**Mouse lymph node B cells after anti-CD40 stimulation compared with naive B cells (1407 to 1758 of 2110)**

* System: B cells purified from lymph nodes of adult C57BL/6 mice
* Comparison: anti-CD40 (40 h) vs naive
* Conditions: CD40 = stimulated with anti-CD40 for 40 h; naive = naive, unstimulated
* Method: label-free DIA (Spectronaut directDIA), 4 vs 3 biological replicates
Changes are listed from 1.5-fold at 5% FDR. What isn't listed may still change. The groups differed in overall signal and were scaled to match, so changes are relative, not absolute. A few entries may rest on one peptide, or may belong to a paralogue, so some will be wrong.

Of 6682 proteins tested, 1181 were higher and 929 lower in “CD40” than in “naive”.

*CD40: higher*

| gene | fold change |
| --- | --- |
| Dis3l2 | 1.8× |
| Sash3 | 1.8× |
| Pnpla8 | 1.8× |
| Rabgap1l | 1.8× |
| Snrpg | 1.8× |
| Dennd4a | 1.8× |
| Ddx21 | 1.8× |
| Cnot8 | 1.8× |
| Cyp20a1 | 1.8× |
| Txn2 | 1.8× |
| Rasal1 | 1.8× |
| Rbms3 | 1.8× |
| Slc2a3 | 1.8× |
| Nars1 | 1.8× |
| Tbce | 1.8× |
| Dph6 | 1.8× |
| Rsl1d1 | 1.8× |
| Psmd10 | 1.8× |
| Eif3h | 1.8× |
| Jpt1 | 1.8× |
| H2-Q8 | 1.8× |
| Mrps25 | 1.8× |
| Eif3i | 1.8× |
| Hbb-b1 | 1.8× |
| Eif3f | 1.8× |
| Lap3 | 1.8× |
| Mrpl3 | 1.8× |
| Znf106 | 1.8× |
| Nop2 | 1.8× |
| Naa10 | 1.8× |
| Gemin4 | 1.8× |
| Aars1 | 1.8× |
| Ptpn18 | 1.8× |
| Lrrc40 | 1.8× |
| Snx11 | 1.8× |
| Denr | 1.8× |
| Hba | 1.8× |
| Npm1 | 1.8× |
| Aggf1 | 1.8× |
| Rps10 | 1.8× |
| Eif1 | 1.8× |
| Dph5 | 1.8× |
| Mrpl57 | 1.8× |
| Uqcc2 | 1.8× |
| Mettl13 | 1.8× |
| Golgb1 | 1.8× |
| Serping1 | 1.8× |
| Bcap29 | 1.8× |
| Acaca | 1.8× |
| Lamtor4 | 1.8× |
| Hat1 | 1.8× |
| Pdcl3 | 1.8× |
| Chchd10 | 1.8× |
| Rpl12 | 1.8× |
| Mvb12a | 1.8× |
| St14 | 1.8× |
| Naa50 | 1.8× |
| Mmrn1 | 1.8× |
| Ppat | 1.8× |
| Nup62 | 1.8× |
| Cd37 | 1.8× |
| Rps8 | 1.8× |
| Rasgrp3 | 1.8× |
| Mtco1 | 1.8× |
| Ift22 | 1.8× |
| Lztfl1 | 1.8× |
| Gspt1 | 1.8× |
| Pbdc1 | 1.8× |
| Psmf1 | 1.8× |
| Plekho1 | 1.8× |
| Ly6d | 1.8× |
| Tgs1 | 1.8× |
| Dnajb6 | 1.8× |
| Ankmy2 | 1.8× |
| Nob1 | 1.8× |
| Eif3b | 1.7× |
| Rpl23a | 1.7× |
| Emc7 | 1.7× |
| Dad1 | 1.7× |
| Ppid | 1.7× |
| Elp4 | 1.7× |
| Isca1 | 1.7× |
| Gusb | 1.7× |
| Ei24 | 1.7× |
| Mrpl45 | 1.7× |
| Tns3 | 1.7× |
| Rps3 | 1.7× |
| Mindy2 | 1.7× |
| Acbd3 | 1.7× |
| Arl5a | 1.7× |
| Cybb | 1.7× |
| Sdad1 | 1.7× |
| Eif2s1 | 1.7× |
| Blnk | 1.7× |
| Noc2l | 1.7× |
| Kars1 | 1.7× |
| Gramd2b | 1.7× |
| Slc1a5 | 1.7× |
| Tsen2 | 1.7× |
| Wdr75 | 1.7× |
| Cnpy3 | 1.7× |
| Ube2e1 | 1.7× |
| Ly9 | 1.7× |
| Itgb1bp1 | 1.7× |
| Pex6 | 1.7× |
| Dnmt1 | 1.7× |
| Stau1 | 1.7× |
| Rps15 | 1.7× |
| Chchd7 | 1.7× |
| Eif4e | 1.7× |
| Fam3c | 1.7× |
| Prrc2c | 1.7× |
| Imp4 | 1.7× |
| Btf3 | 1.7× |
| Clptm1 | 1.7× |
| Nip7 | 1.7× |
| Mrpl18 | 1.7× |
| Apoh | 1.7× |
| Zdhhc17 | 1.7× |
| Rpl10a | 1.7× |
| Rps16 | 1.7× |
| Bicd2 | 1.7× |
| Actl6b | 1.7× |
| Gm2a | 1.7× |
| Ciao2b | 1.7× |
| Pus10 | 1.7× |
| Tubb5 | 1.7× |
| Dstn | 1.7× |
| Apobec3 | 1.7× |
| Ywhab | 1.7× |
| Rps4x | 1.7× |
| Rps26 | 1.7× |
| Eif4e2 | 1.7× |
| Carm1 | 1.7× |
| Rrp15 | 1.7× |
| Nme1 | 1.7× |
| Rps18 | 1.7× |
| Gmps | 1.7× |
| Ube2b | 1.7× |
| Rplp2 | 1.7× |
| Nacc1 | 1.7× |
| Arpp19 | 1.7× |
| Prrc2a | 1.7× |
| Kiaa2013 | 1.7× |
| Dhx33 | 1.7× |
| Wbp4 | 1.7× |
| Polr1a | 1.7× |
| Khdrbs1 | 1.7× |
| Oga | 1.7× |
| Rel | 1.7× |
| Ube2j1 | 1.7× |
| Cfdp1 | 1.7× |
| Polr2l | 1.7× |
| Hmgn3 | 1.7× |
| Smap | 1.7× |
| Rps6kb1 | 1.7× |
| Rpl18a | 1.7× |
| Rnaseh2b | 1.7× |
| Prdx4 | 1.7× |
| Rrad | 1.7× |
| Isyna1 | 1.7× |
| Zdhhc13 | 1.7× |
| Ppan | 1.7× |
| Eef1e1 | 1.7× |
| Bsdc1 | 1.7× |
| Itih3 | 1.7× |
| Rpl11 | 1.7× |
| Metap2 | 1.7× |
| S100a11 | 1.7× |
| Ubap2l | 1.7× |
| Rpl35a | 1.7× |
| Dtx2 | 1.7× |
| Ythdf1 | 1.7× |
| Parp9 | 1.7× |
| Thg1l | 1.7× |
| Hspa14 | 1.7× |

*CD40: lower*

| symbol | fold change |
| --- | --- |
| Irf2bpl | 1.7× |
| Cobll1 | 1.7× |
| Osgep | 1.7× |
| Aptx | 1.7× |
| Hadh | 1.7× |
| Kat6b | 1.7× |
| Cabin1 | 1.7× |
| Anxa1 | 1.7× |
| Pfkfb4 | 1.7× |
| Vps4a | 1.7× |
| Usp48 | 1.7× |
| Tatdn1 | 1.7× |
| Ptdss1 | 1.7× |
| Nop10 | 1.7× |
| Cnrip1 | 1.7× |
| Cdkn1b | 1.7× |
| Arid3b | 1.7× |
| Haus7 | 1.7× |
| Suox | 1.7× |
| Kdm6a | 1.7× |
| Tbc1d9b | 1.7× |
| Ppil4 | 1.7× |
| Tamm41 | 1.7× |
| Tk2 | 1.7× |
| Engase | 1.7× |
| Ptk2 | 1.7× |
| Kat6a | 1.7× |
| Map3k1 | 1.7× |
| Smug1 | 1.7× |
| Trim24 | 1.7× |
| Bltp3b | 1.7× |
| Gripap1 | 1.7× |
| Trnau1ap | 1.7× |
| Gmfb | 1.7× |
| Hmgb2 | 1.7× |
| Znf280c | 1.7× |
| Ptgr3 | 1.7× |
| Znf24 | 1.7× |
| Cpt2 | 1.7× |
| Znf22 | 1.7× |
| Leo1 | 1.7× |
| Gatb | 1.7× |
| Selenof | 1.7× |
| Lpcat2 | 1.7× |
| Xpc | 1.7× |
| Samhd1 | 1.7× |
| Utp23 | 1.7× |
| Foxo1 | 1.7× |
| Mrpl51 | 1.7× |
| Ilvbl | 1.7× |
| Gimap5 | 1.7× |
| Cir1 | 1.7× |
| Ptpn7 | 1.7× |
| Ablim1 | 1.7× |
| Mettl26 | 1.7× |
| Rpp40 | 1.7× |
| Spp2 | 1.7× |
| Phrf1 | 1.7× |
| Nkap | 1.7× |
| Taf4 | 1.7× |
| Hdac7 | 1.7× |
| Dynll1 | 1.7× |
| Myadm | 1.7× |
| Kat5 | 1.7× |
| Rprd1b | 1.7× |
| Itpkb | 1.7× |
| Syne1 | 1.7× |
| Gbp4 | 1.7× |
| Ebf1 | 1.7× |
| Ets1 | 1.7× |
| Tbck | 1.7× |
| Hmgcl | 1.7× |
| Q9CQ90 | 1.7× |
| Arhgap26 | 1.7× |
| Ints2 | 1.7× |
| Prkd3 | 1.7× |
| Malt1 | 1.7× |
| Wrap53 | 1.7× |
| Nfyc | 1.7× |
| Ube2t | 1.7× |
| Cbr1 | 1.7× |
| Ralgps2 | 1.7× |
| Med12 | 1.7× |
| Card11 | 1.7× |
| Mtarc2 | 1.7× |
| Gstm1 | 1.7× |
| Arhgap15 | 1.7× |
| Rasa3 | 1.7× |
| Zmynd11 | 1.7× |
| Apaf1 | 1.7× |
| Msh3 | 1.6× |
| Rnf213 | 1.6× |
| Dok3 | 1.6× |
| Isg20l2 | 1.6× |
| Acaa2 | 1.6× |
| Slc25a53 | 1.6× |
| Siglec10 | 1.6× |
| Usp3 | 1.6× |
| Gtf3c4 | 1.6× |
| Parp2 | 1.6× |
| Cntrl | 1.6× |
| Haus3 | 1.6× |
| Mllt6 | 1.6× |
| Ferry3 | 1.6× |
| Nutf2 | 1.6× |
| Kmo | 1.6× |
| Sars2 | 1.6× |
| Chtop | 1.6× |
| Itpr1 | 1.6× |
| Cdk5rap2 | 1.6× |
| Ndufs2 | 1.6× |
| Cyp4f3 | 1.6× |
| Taldo1 | 1.6× |
| Ramac | 1.6× |
| Snx20 | 1.6× |
| Ifi35 | 1.6× |
| Tom1 | 1.6× |
| Rab1b | 1.6× |
| Nr3c1 | 1.6× |
| Med24 | 1.6× |
| Tmod3 | 1.6× |
| Tpst1 | 1.6× |
| Dguok | 1.6× |
| Syne3 | 1.6× |
| Ubqln4 | 1.6× |
| Tsnax | 1.6× |
| Rpl39 | 1.6× |
| Gale | 1.6× |
| Bin2 | 1.6× |
| Fgd3 | 1.6× |
| Gosr2 | 1.6× |
| Stx12 | 1.6× |
| Papss1 | 1.6× |
| Pmpcb | 1.6× |
| Nat2 | 1.6× |
| Vps8 | 1.6× |
| Utrn | 1.6× |
| Cyria | 1.6× |
| Fxn | 1.6× |
| Parp10 | 1.6× |
| Recql | 1.6× |
| Vps39 | 1.6× |
| Trp53i11 | 1.6× |
| Fech | 1.6× |
| Ptbp3 | 1.6× |
| Tm6sf1 | 1.6× |
| H1-1 | 1.6× |
| Stag2 | 1.6× |
| Ercc4 | 1.6× |
| Polr2d | 1.6× |
| Cmpk1 | 1.6× |
| Wrnip1 | 1.6× |
| Aldh2 | 1.6× |
| Phf12 | 1.6× |
| Vamp2 | 1.6× |
| Ddb2 | 1.6× |
| Unc13d | 1.6× |
| Cycs | 1.6× |
| Tor3a | 1.6× |
| Cars2 | 1.6× |
| Mlycd | 1.6× |
| Gimap4 | 1.6× |
| Ripor2 | 1.6× |
| Ppp1r11 | 1.6× |
| Smarca2 | 1.6× |
| Ndufa11 | 1.6× |
| Tkt | 1.6× |
| Babam2 | 1.6× |
| Rufy3 | 1.6× |
| Cbx1 | 1.6× |
| Spi1 | 1.6× |
| Prpf38b | 1.6× |
| Mob3a | 1.6× |
| Nsun6 | 1.6× |
| Nipsnap2 | 1.6× |
| Znf148 | 1.6× |